Chib3H-h Xylanase inhibitor protein 2 in Oryza sativa

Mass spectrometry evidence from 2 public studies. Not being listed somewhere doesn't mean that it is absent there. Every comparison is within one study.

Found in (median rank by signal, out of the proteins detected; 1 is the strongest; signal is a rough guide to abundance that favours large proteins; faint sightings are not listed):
seed; #150 of 6000 (1 study)
leaf; #3800 of 7800 (1 study)

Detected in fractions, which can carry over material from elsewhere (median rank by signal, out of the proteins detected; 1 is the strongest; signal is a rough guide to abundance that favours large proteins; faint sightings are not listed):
mature grain, starch granules; #140 of 1200 (1 study)

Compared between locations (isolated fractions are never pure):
seed vs leaf — Oryza sativa — 57-fold higher (n=3)